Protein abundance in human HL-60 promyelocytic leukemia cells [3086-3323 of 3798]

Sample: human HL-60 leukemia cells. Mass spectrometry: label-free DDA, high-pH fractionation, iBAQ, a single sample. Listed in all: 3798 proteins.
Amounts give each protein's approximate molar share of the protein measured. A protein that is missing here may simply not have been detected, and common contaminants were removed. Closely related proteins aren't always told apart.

VPS50 (Syndetin): 3 ppm; BSDC1 (BSD domain-containing protein 1): 3 ppm; TBK1 (Serine/threonine-protein kinase TBK1): 3 ppm; PIBF1 (Progesterone-induced-blocking factor 1): 3 ppm; TAOK1 (Serine/threonine-protein kinase TAO1): 3 ppm; APLP2 (Amyloid beta precursor like protein 2): 3 ppm; MID1IP1 (Mid1-interacting protein 1): 2.9 ppm; WIPF1 (WAS/WASL-interacting protein family member 1): 2.9 ppm; RER1 (Protein RER1): 2.9 ppm; MORC3 (MORC family CW-type zinc finger protein 3): 2.9 ppm; KNTC1 (Kinetochore-associated protein 1): 2.9 ppm; LDB1 (LIM domain-binding protein 1): 2.9 ppm; DHX34 (Probable ATP-dependent RNA helicase DHX34): 2.9 ppm; UAP1 (UDP-N-acetylhexosamine pyrophosphorylase): 2.9 ppm; CHAMP1 (Chromosome alignment-maintaining phosphoprotein 1): 2.9 ppm; ZNRF2 (E3 ubiquitin-protein ligase ZNRF2): 2.9 ppm; PRPF18 (Pre-mRNA-splicing factor 18): 2.9 ppm; DTNBP1 (Dysbindin): 2.9 ppm; L3MBTL2 (Lethal(3)malignant brain tumor-like protein 2): 2.9 ppm; ZNF274 (Neurotrophin receptor-interacting factor homolog): 2.8 ppm; PITPNB (Phosphatidylinositol transfer protein beta isoform): 2.8 ppm; NOL9 (Polynucleotide 5'-hydroxyl-kinase NOL9): 2.8 ppm; POLG (DNA polymerase subunit gamma-1): 2.8 ppm; TFIP11 (Tuftelin-interacting protein 11): 2.8 ppm.
DIAPH2 (Protein diaphanous homolog 2): 2.8 ppm; APP (Amyloid-beta precursor protein): 2.8 ppm; GCC2 (GRIP and coiled-coil domain-containing protein 2): 2.8 ppm; NBEAL2 (Neurobeachin-like protein 2): 2.8 ppm; ZEB2 (Zinc finger E-box-binding homeobox 2): 2.8 ppm; DTX3L (E3 ubiquitin-protein ligase DTX3L): 2.8 ppm; SMG7 (Nonsense-mediated mRNA decay factor SMG7): 2.8 ppm; ANAPC2 (Anaphase-promoting complex subunit 2): 2.8 ppm; MAPK12 (Mitogen-activated protein kinase 12): 2.8 ppm; RUSF1 (RUS family member 1): 2.7 ppm; ASCC2 (Activating signal cointegrator 1 complex subunit 2): 2.7 ppm; TIMELESS (Protein timeless homolog): 2.7 ppm; CASS4 (Cas scaffolding protein family member 4): 2.7 ppm; DPY19L1 (Protein C-mannosyl-transferase DPY19L1): 2.7 ppm; DMXL2 (DmX-like protein 2): 2.7 ppm; URB2 (Unhealthy ribosome biogenesis protein 2 homolog): 2.7 ppm; IRF2BP1 (Interferon regulatory factor 2-binding protein 1): 2.7 ppm; TMEM214 (Transmembrane protein 214): 2.7 ppm; CLASP1 (CLIP-associating protein 1): 2.7 ppm; RNGTT (mRNA-capping enzyme): 2.7 ppm; UBR5 (E3 ubiquitin-protein ligase UBR5): 2.7 ppm; DHFR (Dihydrofolate reductase): 2.7 ppm; POLE (DNA polymerase epsilon catalytic subunit A): 2.7 ppm; FRRS1 (Ferric-chelate reductase 1): 2.7 ppm.
CHFR (E3 ubiquitin-protein ligase CHFR): 2.7 ppm; NDRG3 (Protein NDRG3): 2.7 ppm; WDR59 (GATOR2 complex protein WDR59): 2.7 ppm; PCYOX1L (Prenylcysteine oxidase 1-like): 2.7 ppm; STAU2 (Double-stranded RNA-binding protein Staufen homolog 2): 2.6 ppm; CPSF3 (Cleavage and polyadenylation specificity factor subunit 3): 2.6 ppm; RPUSD4 (Pseudouridylate synthase RPUSD4, mitochondrial): 2.6 ppm; ATP11A (Phospholipid-transporting ATPase IH): 2.6 ppm; STIM1 (Stromal interaction molecule 1): 2.6 ppm; HSCB (Iron-sulfur cluster co-chaperone protein HscB): 2.6 ppm; MMS19 (MMS19 nucleotide excision repair protein homolog): 2.6 ppm; HIRA (Protein HIRA): 2.6 ppm; STXBP5 (Syntaxin-binding protein 5): 2.6 ppm; GOLGA4 (Golgin subfamily A member 4): 2.6 ppm; ANKHD1 (Ankyrin repeat and KH domain-containing protein 1): 2.5 ppm; MED14 (Mediator of RNA polymerase II transcription subunit 14): 2.5 ppm; ABT1 (Activator of basal transcription 1): 2.5 ppm; FAM91A1 (Protein FAM91A1): 2.5 ppm; ITCH (E3 ubiquitin-protein ligase Itchy homolog): 2.5 ppm; CENPQ (Centromere protein Q): 2.5 ppm; TOR4A (Torsin-4A): 2.5 ppm; ACSS1 (Acetyl-coenzyme A synthetase 2-like, mitochondrial): 2.5 ppm; BAIAP2 (BAR/IMD domain-containing adapter protein 2): 2.5 ppm; IPO11 (Importin-11): 2.5 ppm.
THADA (tRNA (32-2'-O)-methyltransferase regulator THADA): 2.5 ppm; NBAS (NBAS subunit of NRZ tethering complex): 2.5 ppm; HDAC1 (Histone deacetylase 1): 2.5 ppm; PIK3CD (Phosphatidylinositol 4,5-bisphosphate 3-kinase catalytic subunit delta isoform): 2.5 ppm; NFXL1 (NF-X1-type zinc finger protein NFXL1): 2.5 ppm; KAT7 (Histone acetyltransferase KAT7): 2.4 ppm; CTCF (Transcriptional repressor CTCF): 2.4 ppm; DVL3 (Segment polarity protein dishevelled homolog DVL-3): 2.4 ppm; MSH3 (DNA mismatch repair protein Msh3): 2.4 ppm; TJP2 (Tight junction protein 2): 2.4 ppm; SLC4A1AP (Kanadaptin): 2.4 ppm; KNOP1 (Lysine-rich nucleolar protein 1): 2.4 ppm; HGH1 (Protein HGH1 homolog): 2.4 ppm; FLI1 (Friend leukemia integration 1 transcription factor): 2.4 ppm; PCM1 (Pericentriolar material 1 protein): 2.4 ppm; ACAP1 (Arf-GAP with coiled-coil, ANK repeat and PH domain-containing protein 1): 2.4 ppm; PIGO (GPI ethanolamine phosphate transferase 3, catalytic subunit): 2.4 ppm; PRKAB1 (5'-AMP-activated protein kinase subunit beta-1): 2.4 ppm; PARP10 (Protein mono-ADP-ribosyltransferase PARP10): 2.4 ppm; SPAG5 (Sperm-associated antigen 5): 2.4 ppm; INTS9 (Integrator complex subunit 9): 2.4 ppm; DLG1 (Disks large homolog 1): 2.4 ppm; KIF20B (Kinesin-like protein KIF20B): 2.4 ppm; PIGA (Phosphatidylinositol N-acetylglucosaminyltransferase subunit A): 2.4 ppm.
ANLN (Anillin): 2.4 ppm; SEC24B (Protein transport protein Sec24B): 2.4 ppm; FNDC3A (Fibronectin type-III domain-containing protein 3A): 2.4 ppm; RASA2 (Ras GTPase-activating protein 2): 2.3 ppm; KATNA1 (Katanin p60 ATPase-containing subunit A1): 2.3 ppm; TMEM131L (Transmembrane protein 131-like): 2.3 ppm; WDR62 (WD repeat-containing protein 62): 2.3 ppm; RPUSD1 (RNA pseudouridylate synthase domain-containing protein 1): 2.3 ppm; ELP2 (Elongator complex protein 2): 2.3 ppm; ZNG1B/ZNG1A/ZNG1F/… (Zinc-regulated GTPase metalloprotein activator 1B): 2.3 ppm; ZZEF1 (Zinc finger ZZ-type and EF-hand domain-containing protein 1): 2.3 ppm; ZNF664 (Zinc finger protein 664): 2.3 ppm; USP11 (Ubiquitin carboxyl-terminal hydrolase 11): 2.3 ppm; HSDL2 (Hydroxysteroid dehydrogenase-like protein 2): 2.3 ppm; NEPRO (Nucleolus and neural progenitor protein): 2.3 ppm; TOPBP1 (DNA topoisomerase 2-binding protein 1): 2.3 ppm; MTG1 (Mitochondrial ribosome-associated GTPase 1): 2.3 ppm; SMG9 (Nonsense-mediated mRNA decay factor SMG9): 2.3 ppm; NISCH (Nischarin): 2.3 ppm; SNX6 (Sorting nexin-6): 2.3 ppm; CHSY1 (Chondroitin sulfate synthase 1): 2.3 ppm; ZNF569 (Zinc finger protein 569): 2.3 ppm; NUDT8 (Mitochondrial coenzyme A diphosphatase NUDT8): 2.3 ppm; CCDC97 (Coiled-coil domain-containing protein 97): 2.3 ppm.
ACAP2 (Arf-GAP with coiled-coil, ANK repeat and PH domain-containing protein 2): 2.3 ppm; DAXX (Death domain-associated protein 6): 2.3 ppm; TTC5 (Tetratricopeptide repeat protein 5): 2.2 ppm; YEATS2 (YEATS domain-containing protein 2): 2.2 ppm; WRN (Bifunctional 3'-5' exonuclease/ATP-dependent helicase WRN): 2.2 ppm; PRPF39 (Pre-mRNA-processing factor 39): 2.2 ppm; CIP2A (Protein CIP2A): 2.2 ppm; BUB1B (Mitotic checkpoint serine/threonine-protein kinase BUB1 beta): 2.2 ppm; ATP6V1C1 (V-type proton ATPase subunit C 1): 2.2 ppm; LIG4 (DNA ligase 4): 2.2 ppm; PJA2 (E3 ubiquitin-protein ligase Praja-2): 2.2 ppm; ORC5 (Origin recognition complex subunit 5): 2.2 ppm; HNRNPH2 (Heterogeneous nuclear ribonucleoprotein H2): 2.2 ppm; RENBP (N-acylglucosamine 2-epimerase): 2.2 ppm; CNOT10 (CCR4-NOT transcription complex subunit 10): 2.2 ppm; CCNT1 (Cyclin-T1): 2.2 ppm; CEP72 (Centrosomal protein of 72 kDa): 2.2 ppm; DHRS13 (Dehydrogenase/reductase SDR family member 13): 2.1 ppm; CAMLG (Guided entry of tail-anchored proteins factor CAMLG): 2.1 ppm; MEX3C (RNA-binding E3 ubiquitin-protein ligase MEX3C): 2.1 ppm; AFG2B (ATPase family gene 2 protein homolog B): 2.1 ppm; KIFBP (KIF-binding protein): 2.1 ppm; PACSIN1 (Protein kinase C and casein kinase substrate in neurons protein 1): 2.1 ppm; CUX1 (Homeobox protein cut-like 1): 2.1 ppm.
PPIP5K2 (Inositol hexakisphosphate and diphosphoinositol-pentakisphosphate kinase 2): 2.1 ppm; PHIP (PH-interacting protein): 2.1 ppm; LAMC1 (Laminin subunit gamma-1): 2.1 ppm; TAF1C (TATA box-binding protein-associated factor RNA polymerase I subunit C): 2.1 ppm; SNRK (SNF-related serine/threonine-protein kinase): 2.1 ppm; RIPOR1 (Rho family-interacting cell polarization regulator 1): 2.1 ppm; LEMD3 (Inner nuclear membrane protein Man1): 2.1 ppm; TCF12 (Transcription factor 12): 2.1 ppm; P3H1 (Prolyl 3-hydroxylase 1): 2.1 ppm; DCAF1 (DDB1- and CUL4-associated factor 1): 2.1 ppm; AKR1C3 (Aldo-keto reductase family 1 member C3): 2.1 ppm; FLYWCH2 (FLYWCH family member 2): 2.1 ppm; LIN7C/LIN7A (Protein lin-7 homolog C): 2.1 ppm; SLC4A2 (Anion exchange protein 2): 2.1 ppm; UBAC1 (Ubiquitin-associated domain-containing protein 1): 2 ppm; EIF4E2 (Eukaryotic translation initiation factor 4E type 2): 2 ppm; TRPV2 (Transient receptor potential cation channel subfamily V member 2): 2 ppm; ARID2 (AT-rich interactive domain-containing protein 2): 2 ppm; NOL8 (Nucleolar protein 8): 2 ppm; TDP1 (Tyrosyl-DNA phosphodiesterase 1): 2 ppm; TP53BP2 (Apoptosis-stimulating of p53 protein 2): 2 ppm; GNPAT (Dihydroxyacetone phosphate acyltransferase): 2 ppm; COA4 (Cytochrome c oxidase assembly factor 4 homolog, mitochondrial): 2 ppm; CBFA2T3 (Protein CBFA2T3): 2 ppm.
FHOD1 (FH1/FH2 domain-containing protein 1): 2 ppm; UTRN (Utrophin): 2 ppm; MGRN1 (E3 ubiquitin-protein ligase MGRN1): 2 ppm; CKAP2 (Cytoskeleton-associated protein 2): 2 ppm; SPR (Sepiapterin reductase): 2 ppm; MECP2 (Methyl-CpG-binding protein 2): 2 ppm; KIF21A (Kinesin-like protein KIF21A): 2 ppm; GTPBP6 (Putative GTP-binding protein 6): 2 ppm; GCC1 (GRIP and coiled-coil domain-containing protein 1): 2 ppm; FAM20B (Glycosaminoglycan xylosylkinase): 1.9 ppm; AKAP9 (A-kinase anchor protein 9): 1.9 ppm; MED26 (Mediator of RNA polymerase II transcription subunit 26): 1.9 ppm; ATAD2 (ATPase family AAA domain-containing protein 2): 1.9 ppm; PRDM10 (PR domain zinc finger protein 10): 1.9 ppm; MTSS2 (Protein MTSS 2): 1.9 ppm; ARID4B (AT-rich interactive domain-containing protein 4B): 1.9 ppm; ERCC6L (DNA excision repair protein ERCC-6-like): 1.9 ppm; ZMYND8 (MYND-type zinc finger-containing chromatin reader ZMYND8): 1.9 ppm; AP4E1 (AP-4 complex subunit epsilon-1): 1.9 ppm; MTMR2 (Phosphatidylinositol-3,5-bisphosphate 3-phosphatase MTMR2): 1.9 ppm; RSF1 (Remodeling and spacing factor 1): 1.9 ppm; CPNE3 (Copine-3): 1.9 ppm; ZFP36L2 (mRNA decay activator protein ZFP36L2): 1.9 ppm; PTGFRN (Prostaglandin F2 receptor negative regulator): 1.9 ppm.
ERCC2 (General transcription and DNA repair factor IIH helicase subunit XPD): 1.9 ppm; SDSL (Serine dehydratase-like): 1.9 ppm; MTMR6 (Phosphatidylinositol-3,5-bisphosphate 3-phosphatase MTMR6): 1.9 ppm; HTATIP2 (Protein HTATIP2): 1.9 ppm; DPH5 (Diphthine methyl ester synthase): 1.9 ppm; PIP4K2C (Phosphatidylinositol 5-phosphate 4-kinase type-2 gamma): 1.9 ppm; AFDN (Afadin): 1.9 ppm; ERCC5 (DNA excision repair protein ERCC-5): 1.8 ppm; NPC1 (NPC intracellular cholesterol transporter 1): 1.8 ppm; MTMR3 (Phosphatidylinositol-3,5-bisphosphate 3-phosphatase MTMR3): 1.8 ppm; ACOT9 (Acyl-coenzyme A thioesterase 9, mitochondrial): 1.8 ppm; HPS3 (BLOC-2 complex member HPS3): 1.8 ppm; MAP2K2 (Dual specificity mitogen-activated protein kinase kinase 2): 1.8 ppm; METTL13 (eEF1A lysine and N-terminal methyltransferase): 1.8 ppm; AP1G2 (AP-1 complex subunit gamma-like 2): 1.8 ppm; MYO1D (Unconventional myosin-Id): 1.8 ppm; QTRT2 (Queuine tRNA-ribosyltransferase accessory subunit 2): 1.8 ppm; ZNF316 (Zinc finger protein 316): 1.8 ppm; GPAT4 (Glycerol-3-phosphate acyltransferase 4): 1.8 ppm; RFX5 (DNA-binding protein RFX5): 1.8 ppm; ERCC1 (DNA excision repair protein ERCC-1): 1.8 ppm; THOC5 (THO complex subunit 5): 1.8 ppm; RUBCN (Run domain Beclin-1-interacting and cysteine-rich domain-containing protein): 1.8 ppm; QPCTL (Glutaminyl-peptide cyclotransferase-like protein): 1.8 ppm.
FKBP15 (FK506-binding protein 15): 1.8 ppm; SCRIB (Protein scribble homolog): 1.8 ppm; PKN2 (Serine/threonine-protein kinase N2): 1.7 ppm; INTS7 (Integrator complex subunit 7): 1.7 ppm; BLM (RecQ-like DNA helicase BLM): 1.7 ppm; ATRX (Transcriptional regulator ATRX): 1.7 ppm; SHTN1 (Shootin-1): 1.7 ppm; SASS6 (Spindle assembly abnormal protein 6 homolog): 1.7 ppm; WASHC1/WASH2P/WASH3P (WASH complex subunit 1): 1.7 ppm; EHMT1 (Histone-lysine N-methyltransferase EHMT1): 1.7 ppm; PRPSAP1 (Phosphoribosyl pyrophosphate synthase-associated protein 1): 1.7 ppm; ZNF587/ZNF587B/ZNF417/… (Zinc finger protein 587): 1.7 ppm; NUP42 (Nucleoporin NUP42): 1.7 ppm; KIF1A (Kinesin-like protein KIF1A): 1.7 ppm; LBR (Delta(14)-sterol reductase LBR): 1.7 ppm; CDCA2 (Cell division cycle-associated protein 2): 1.7 ppm; TOR1A (Torsin-1A): 1.7 ppm; SNX33 (Sorting nexin-33): 1.7 ppm; PMS1 (PMS1 protein homolog 1): 1.7 ppm; CUL4B (Cullin-4B): 1.7 ppm; ATP11B (Phospholipid-transporting ATPase IF): 1.7 ppm; NEURL4 (Neuralized-like protein 4): 1.7 ppm.